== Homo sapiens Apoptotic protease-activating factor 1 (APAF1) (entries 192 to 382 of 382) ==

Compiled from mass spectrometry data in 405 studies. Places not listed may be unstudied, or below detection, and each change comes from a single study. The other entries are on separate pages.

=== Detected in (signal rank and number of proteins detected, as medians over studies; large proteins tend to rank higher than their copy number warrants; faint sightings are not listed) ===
kidney endothelial cells: no. 4400 of 8500 (1 study)
microglia: no. 4000 of 7200 (1 study)
MIA PaCa-2 cells: no. 3600 of 5900 (2 studies, 3000 to 4300)
LS180 cells: no. 5000 of 11000 (1 study)
HEL92.1.7 cells: no. 3600 of 5800 (1 study)
BT-474 cells: no. 4200 of 7700 (2 studies, 2900 to 5500)
lymphoma cell lines: no. 4500 of 9100 (1 study)
DLD-1 cells: no. 4600 of 9300 (2 studies, 4500 to 4600)
brain endothelial cells: no. 4400 of 8500 (1 study)
WM239A cells: no. 4000 of 7200 (1 study)
GP2d cells: no. 3900 of 6700 (1 study)
Ramos cells: no. 3900 of 6600 (1 study)
1BR3-hTERT cells: no. 4100 of 7400 (1 study)
RKO cells: no. 3900 of 6500 (4 studies, 2800 to 4400)
Jurkat cells: no. 4200 of 7700 (5 studies, 1800 to 5500)
telencephalic organoids: no. 3700 of 5900 (1 study)
Caco-2 cells (Homo sapiens with Severe acute respiratory syndrome coronavirus 2): no. 3500 of 5200 (1 study)
Calu-3 cells (Homo sapiens with Severe acute respiratory syndrome coronavirus 2): no. 4200 of 7500 (2 studies, 3100 to 5300)
COR-L24 cells: no. 4500 of 8500 (1 study)
endothelial colony forming cells: no. 4400 of 8300 (1 study)
colon goblet cells: no. 4000 of 6800 (1 study)
K562 cells: no. 4200 of 7500 (7 studies, 2700 to 5100)
dermal fibroblasts: no. 4200 of 7500 (2 studies, 3400 to 5000)
colon mucosa: no. 3400 of 4900 (1 study)
Flp-In T-REx 293 cells: no. 4500 of 8300 (1 study)
UT-7 cells: no. 3800 of 5900 (1 study)
colorectal tumor: no. 4400 of 8000 (2 studies, 4300 to 4600)
embryoid bodies: no. 4200 of 7200 (1 study)
HEK293T cells: no. 4200 of 7300 (16 studies, middle half 3500 to 4500)
A549 cells (Homo sapiens with Influenza A virus): no. 4600 of 8800 (2 studies, 4600 to 4700)
liver: no. 4300 of 7500 (2 studies, 3800 to 4800)
Merkel cell carcinoma xenograft tumor (Homo sapiens with Mus musculus): no. 5100 of 11000 (1 study)
HUVEC-CS cells: no. 3800 of 5900 (1 study)
neural stem cells: no. 4600 of 8400 (2 studies, 3300 to 5800)
HT-29 cells: no. 4800 of 9100 (3 studies, 4600 to 5200)
aortic endothelial cells: no. 4600 of 8600 (1 study)
peripheral blood AML blasts: no. 3700 of 5500 (1 study)
urothelial cells (Homo sapiens with BK polyomavirus): no. 4400 of 7500 (1 study)
monocyte-derived macrophages: no. 3800 of 5800 (3 studies, 2600 to 3800)
GSC456 glioblastoma stem cells: no. 4200 of 7000 (1 study)
pancreatic neuroendocrine neoplasm: no. 4200 of 7000 (1 study)
urothelial cells: no. 4400 of 7500 (1 study)
liver endothelial cells: no. 4700 of 8400 (1 study)
HaCaT cells: no. 4700 of 8400 (3 studies, 2700 to 4700)
AC16 cells: no. 4100 of 6500 (2 studies, 3900 to 4300)
differentiated neural progenitor cells: no. 4000 of 5900 (1 study)
MCF-7 cells: no. 4300 of 6900 (5 studies, 920 to 4900)
transplanted colon organoids: no. 4300 of 6700 (1 study)
iPSC-derived cardiac cells: no. 4300 of 6800 (1 study)
SW1463 cells: no. 4800 of 8600 (1 study)
melanoma: no. 4500 of 7300 (1 study)
EA.hy926 cells: no. 4700 of 7900 (2 studies)
colorectal cancer organoids: no. 4200 of 6400 (1 study)
Ewing sarcoma cells: no. 4500 of 7300 (1 study)
pancreas: no. 4200 of 6400 (1 study)
A549 cells: no. 4600 of 7300 (11 studies, middle half 3700 to 5000)
SET-2 cells: no. 4100 of 5900 (1 study)
A-498 cells: no. 4600 of 7400 (1 study)
exocrine pancreas parenchyma: no. 4100 of 5900 (1 study)
medulloblastoma: no. 4700 of 7700 (2 studies, 4400 to 5000)
mobilized peripheral blood CD34+ cells: no. 4900 of 8300 (1 study)
NCI-H292 cells: no. 4200 of 6000 (1 study)
cultured adipocytes: no. 4200 of 6000 (1 study)
foreskin fibroblasts: no. 4600 of 7200 (1 study)
Huh7 cells (Homo sapiens with SARS coronavirus): no. 4300 of 6500 (1 study)
SK-N-BE(2) cells: no. 4700 of 7600 (1 study)
liver metastasis: no. 4500 of 7000 (1 study)
293T cells (Homo sapiens with Severe acute respiratory syndrome coronavirus 2): no. 4700 of 7600 (1 study)
A375 cells: no. 4900 of 8100 (3 studies, 3900 to 5100)
Huh7 cells (Homo sapiens with MERS coronavirus): no. 4500 of 6900 (1 study)
U2OS cells: no. 4700 of 7500 (4 studies, 2100 to 5100)
metastatic pancreatic ductal adenocarcinoma tumor: no. 4600 of 7000 (1 study)
iPSC-derived endothelial cells: no. 4500 of 6700 (1 study)
MCF7 and T47D cells: no. 4700 of 7400 (1 study)
NCI-H2030 cells: no. 4900 of 7900 (1 study)
OV81.2 cells: no. 4700 of 7200 (1 study)
GAMG cells: no. 4600 of 7000 (2 studies, 4200 to 5000)
induced pluripotent stem cells: no. 4900 of 7900 (8 studies, middle half 4000 to 5100)
MelJuSo cells: no. 4500 of 6700 (1 study)
293T cells: no. 4800 of 7600 (1 study)
BJ-5ta cells: no. 4500 of 6400 (1 study)
HMC3 cells: no. 5000 of 8200 (1 study)
pancreatic cancer cells: no. 4700 of 7000 (2 studies, 4000 to 5400)
prostate cancer organoids: no. 4700 of 7100 (1 study)
medulloblastoma tumor: no. 5100 of 8300 (1 study)
HT-1080 cells: no. 5300 of 8900 (1 study)
iPSC-derived neurons: no. 5100 of 8200 (2 studies, 5000 to 5200)
breast tumor: no. 4600 of 6700 (1 study)
colon organoids: no. 4900 of 7500 (1 study)
LPS141 cells: no. 5100 of 8200 (1 study)
IMR-90 cells: no. 4900 of 7500 (1 study)
fibroblasts (Homo sapiens with Human betaherpesvirus 5): no. 4700 of 6900 (1 study)
SW1990 cells: no. 4800 of 7000 (1 study)
trophectoderm-like cells: no. 5400 of 8600 (1 study)
EBC-1 cells: no. 4900 of 7100 (1 study)
ovarian tumor: no. 5000 of 7300 (3 studies, 4100 to 5800)
BLM cells: no. 5100 of 7700 (1 study)
MCF10A cells: no. 5000 of 7300 (3 studies, 2900 to 6000)
A431 cells: no. 5200 of 7900 (1 study)
glioblastoma cells: no. 5000 of 7200 (1 study)
SK-MEL-2 cells: no. 5400 of 8000 (1 study)
RC-K8 cells: no. 5400 of 7800 (1 study)
prostate cancer cells: no. 6200 of 9600 (1 study)
PSN1 cells: no. 6000 of 8900 (1 study)

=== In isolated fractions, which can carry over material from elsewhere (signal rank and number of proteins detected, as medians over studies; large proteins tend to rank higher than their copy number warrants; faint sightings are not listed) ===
neutrophils, cytosol: no. 300 of 1500 (1 study)
fibroblasts, cytosol (Homo sapiens with Murine respirovirus): no. 1300 of 5900 (1 study)
fibroblasts, cytosol: no. 1300 of 6100 (1 study)

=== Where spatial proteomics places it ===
cytosol: U2OS cells, HEK293 cells, SGBS preadipocytes

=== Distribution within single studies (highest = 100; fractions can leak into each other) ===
Kupffer cells 100, liver sinusoidal endothelial cells 12
ML-2 cells 100, OCI-AML3 cells 92, MOLM-13 cells 70, SIG-M5 cells 70, down to MM6 cells 6
Kasumi-10 cells 100, COG-LL-355h cells 80, COG-LL-394h cells 70, MHH-CALL-4 cells 67, down to HPB-ALL cells 28
COR-L24 cells 100, SU.86.86 cells 31, KYSE-270 cells 16, TT cells 11
RPE1 cells 100, HEK293T cells 73, U2OS cells 58, HCT116 cells 45
AsPC-1 cells 100, HPAC cells 41, SW1990 cells 16, MIA PaCa-2 cells 7, down to Panc 10.05 cells 1
NOMO-1 cells 100, MOLM-16 cells 74, K562 cells 27

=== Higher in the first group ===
24 h after induction vs uninduced, both DMSO vehicle [chromatin fraction of human BLaER1 cells]: 1.8x (n=3)
TNFa-mix vs untreated [human Caco-2 cells]: quantified only in TNFa-mix (n=6)
SARS-CoV-2 infection (24 h) vs mock [human Calu-3 cells]: 1.5x (n=3)
differentiated cells vs stem cells [differentiated epithelial cells of human colon organoids grown in vitro vs stem cells of human colon organoids grown in vitro]: 1.5x (n=3)
embryoid bodies vs iPSCs [embryoid bodies differentiated from human hi12 iPSCs vs human hi12 induced pluripotent stem cells]: 1.5x (n=3)
embryoid body differentiation vs undifferentiated stem cells [embryoid bodies differentiated from human H9 embryonic stem cells vs human H9 embryonic stem cells]: 1.4x (n=3)
SBDS siRNA vs AllStars control siRNA, 2 days [human foreskin fibroblast line hFF]: 1.5x (n=3)
TGFB1 (10 ng/mL, 48 h) vs untreated [human HCCLM3 hepatocellular carcinoma cells]: 3.2x (n=3)
14 days on 2D polystyrene vs day 0 [CD34-positive hematopoietic stem cells from mobilized peripheral blood of healthy donors, expanded in vitro]: 2.2x (n=4)
14 days on 3D PDMS scaffolds vs day 0 [CD34-positive hematopoietic stem cells from mobilized peripheral blood of healthy donors, expanded in vitro]: 2.4x (n=4)
sodium butyrate (0.5 mM, 5 days) vs undifferentiated [human HL-60 clone 15 cells]: 1.7x (n=4)
sodium butyrate plus IL-5 (5 days) vs undifferentiated [human HL-60 clone 15 cells]: 1.6x (n=4)
Ngn2-induced neurons (18 days) vs hiPSCs [human hiPSC-derived Ngn2-induced neurons vs human hiPSCs]: 4x (n=2)
differentiation time point 10 vs time point 1 [human iPSC-derived NGN2-induced glutamatergic neurons]: 5.3x (n=2)
day 4 vs day 0 of neuronal differentiation [H9 human embryonic stem cells differentiating into induced neurons by NGN2 induction]: 1.9x (n=2)
day 6 vs day 0 of neuronal differentiation [H9 human embryonic stem cells differentiating into induced neurons by NGN2 induction]: 2.1x (n=2)
day 8 vs day 0 of neuronal differentiation [H9 human embryonic stem cells differentiating into induced neurons by NGN2 induction]: 2.2x (n=2)
day 10 vs day 0 of neuronal differentiation [H9 human embryonic stem cells differentiating into induced neurons by NGN2 induction]: 2.3x (n=2)
day 12 vs day 0 of neuronal differentiation [H9 human embryonic stem cells differentiating into induced neurons by NGN2 induction]: 2.2x (n=2)
day 7 of neuronal induction vs undifferentiated iPSCs [human iPSC-derived cells carrying doxycycline-inducible NGN2, cultured feeder-free]: 1.7x (n=3)
day 14 of neuronal induction vs undifferentiated iPSCs [human iPSC-derived cells carrying doxycycline-inducible NGN2, cultured feeder-free]: 1.6x (n=3)
day 17 of differentiation vs day 0 [human induced pluripotent stem cells differentiated into keratinocytes in culture]: 1.8x (n=5)
day 4 of differentiation vs day 0 iPSCs [human Ff-I01 iPSCs differentiated into hepatocyte-like cells in 2D culture]: 1.4x (n=2)
day 11 of differentiation vs day 0 iPSCs [human Ff-I01 iPSCs differentiated into hepatocyte-like cells in 2D culture]: 1.3x (n=3)
day 13 of differentiation vs day 0 iPSCs [human Ff-I01 iPSCs differentiated into hepatocyte-like cells in 2D culture]: 1.6x (n=3)
day 17 of differentiation vs day 0 iPSCs [human Ff-I01 iPSCs differentiated into hepatocyte-like cells in 2D culture]: 1.7x (n=2)
day 21 of differentiation vs day 0 iPSCs [human Ff-I01 iPSCs differentiated into hepatocyte-like cells in 2D culture]: 2.5x (n=3)
pitavastatin (24 h) vs DMSO, in BRAF-inhibitor resistant cells [human K029A melanoma cells]: 1.3x (n=3)
pitavastatin (24 h) vs DMSO, in LacZ-expressing cells [chronically BRAF-inhibitor adapted human K029A melanoma cells]: 1.3x (n=3)
hepatocellular carcinoma tumor vs adjacent non-tumor tissue [liver tissue from patients with hepatocellular carcinoma]: 1.7x (n=124)
TGF-β1 (10 days) vs untreated [human MCF10A cells]: 1.4x (n=2)
long-term estrogen-deprived (LTED) cells in their own estrogen-free medium vs parental cells in normal medium [human MCF7 breast cancer cells]: 2.1x (n=3)
long-term estrogen deprivation vs parental regular medium [human MCF7 breast cancer cells]: 1.7x (n=3)
palbociclib (7 days) vs DMSO, in serum-containing medium [human MDA-MB-231 breast cancer cells]: 1.3x (n=2)
day 10 vs day 1 of differentiation, without IGF1 [primary human myotubes differentiated in culture from skeletal muscle myoblasts in serum-free medium]: 5.8x (n=4)
day 10 vs day 1 of differentiation, with IGF1 [primary human myotubes differentiated in culture from skeletal muscle myoblasts in serum-free medium]: 7.2x (n=4)
PC3 prostate cancer cells vs benign RWPE-1 cells, both in MEM [human PC3 prostate cancer cells vs human RWPE-1 benign prostate epithelial cells]: 1.7x (n=3)
ZNF217 knockout vs wild type [human RC-K8 lymphoma cell clones]: 1.4x (n=4)
periprosthetic joint infection vs non-infectious arthroplasty failure [sonicate fluid from arthroplasty components removed at revision surgery from people]: 22x (n=24)
hypoxia vs normoxia, both at pH 7.4 [human SW1222 colorectal cancer cells]: 2.1x (n=3)
2% DMSO vs N2B27 medium without DMSO [human naive pluripotent stem cells differentiated in 2D culture toward trophectoderm]: 1.5x

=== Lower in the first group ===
term vs second trimester gestation [extracellular vesicles isolated from human amniotic fluid]: 2.6x (n=6)
EBV infection (2 days) vs uninfected [primary B cells isolated from human peripheral blood and cultured]: 1.7x (n=3)
EBV infection (4 days) vs uninfected [primary B cells isolated from human peripheral blood and cultured]: 1.8x (n=3)
EBV infection (7 days) vs uninfected [primary B cells isolated from human peripheral blood and cultured]: 1.7x (n=3)
EBV infection (14 days) vs uninfected [primary B cells isolated from human peripheral blood and cultured]: 1.5x (n=3)
EBV infection (28 days) vs uninfected [primary B cells isolated from human peripheral blood and cultured]: 1.4x (n=3)
ARDS vs healthy control [sorted CD14++CD16- classical blood monocytes of adults]: 3.4x (n=4)
chronic granulomatous disease vs healthy [purified blood neutrophil granulocytes from humans]: 1.7x (n=5)
96 h after BCR stimulation vs before stimulation [primary chronic lymphocytic leukemia B cells from peripheral blood of patients, cultured ex vivo]: 1.8x (n=6)
STM METTL3 inhibitor vs DMSO [cultured human cells]: 1.3x (n=4)
LIN28B siRNA vs non-targeting control siRNA [human Daoy medulloblastoma cells]: 1.8x (n=3)
BRG1 knockout after 8 months vs early time point [human HCT116 colorectal cancer cells]: 1.8x (n=2)
MFN2-FLAG re-expression vs MFN2 knockout [human HEK293 cells]: 1.8x (n=5)
DMAG-17 (3 days) vs untreated [proliferative early-passage human IMR90 lung fibroblasts]: 1.8x (n=3)
chronic BRAF-inhibitor resistant vs parental, both DMSO-treated [human K029A melanoma cells]: 1.7x (n=3)
LNCaP prostate cancer cells vs benign RWPE-1 cells, both in MEM [human LNCaP prostate cancer cells vs human RWPE-1 benign prostate epithelial cells]: 1.7x (n=3)
M1 macrophages vs monocytes [monocyte-derived myeloid cells from healthy human blood donors vs monocytes from healthy human blood donors]: 4.4x (n=3)
M2 macrophages vs monocytes [monocyte-derived myeloid cells from healthy human blood donors vs monocytes from healthy human blood donors]: 5.9x (n=3)
cisplatin-resistant vs cisplatin-sensitive [human MDA-MB-231 triple-negative breast cancer cells]: 1.7x (n=3)
CAF-induced MDSC vs immature dendritic cells [monocyte-derived myeloid cells from healthy human blood donors]: 1.7x (n=3)
DOT1L inhibitor plus EZH2 inhibitor vs DMSO [human OCI-Ly18 diffuse large B cell lymphoma cells]: 1.6x (n=4)
5 uM brequinar (24 h) vs DMSO [human PaTu-8988T pancreatic cancer cells]: 1.4x (n=3)
elexacaftor/tezacaftor/ivacaftor therapy (3 months) vs before therapy, in cystic fibrosis [sputum of adults and adolescents]: 1.8x (n=33)
ELX/TEZ/IVA treatment vs baseline before treatment [sputum of people with cystic fibrosis]: 1.5x (n=23)
PMA-differentiated M0 macrophages vs undifferentiated THP-1 monocytes [PMA-differentiated human THP-1 macrophages vs human THP-1 cells]: 2.9x (n=3)
TBXT-inhibiting DARPin D4 vs control DARPin E3_5, both with non-targeting sgRNA [human UM-Chor1 chordoma cells expressing Cas9]: 3.2x (n=3)
TBXT-inhibiting DARPin D4 vs control DARPin E3_5, both with IGFBP3 knockout [human UM-Chor1 chordoma cells expressing Cas9]: 4.2x (n=3)

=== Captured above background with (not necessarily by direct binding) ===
BirA-RAD18 vs BirA control, both UV-exposed with biotin [streptavidin pull-downs from human HEK-293 cells expressing AP-ubiquitin and BirA constructs]: 2.8x (n=3)
TwinStrep-AMPK alpha1 pull-down vs vector control pull-down [Strep affinity pull-downs from human HEK293T cells]: 12x (n=3)
PSMC2-BirA* pull-down vs BirA* alone [streptavidin pull-downs from human HEK293T (Flp-In T-REx 293) cells with tetracycline-induced expression of the biotin ligase BirA*, grown with biotin]: 6.9x (n=4)

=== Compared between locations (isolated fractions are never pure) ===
nucleus vs cytosol, resting cells [Homo sapiens CD4+ T cells]: 5.1x lower (n=3)
membrane/organelle fraction vs cytosol, resting cells [Homo sapiens CD4+ T cells]: 3.3x lower (n=3)
foreskin fibroblasts vs HS980 embryonic stem cells [Homo sapiens]: 1.4x higher (n=3)
nuclear fraction vs cytoplasmic fraction [Homo sapiens HEK293F cells]: quantified only in cytoplasm input (n=4)

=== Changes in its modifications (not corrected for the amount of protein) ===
K679 acetylation (O14727): HDAC3 knockout with catalytically inactive HDAC3 vs wild type [human HAP1 cells]: 1.4x lower (n=3)